FA 38:6

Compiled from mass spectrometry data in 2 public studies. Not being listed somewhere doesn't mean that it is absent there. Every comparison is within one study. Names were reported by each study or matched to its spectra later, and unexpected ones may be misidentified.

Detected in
• cerebellum (Mus musculus): 2 studies
• cerebral cortex (Mus musculus): 2 studies
• hippocampus (Mus musculus): 2 studies
• basal ganglia (Mus musculus): 1 study
• hypothalamus (Mus musculus): 1 study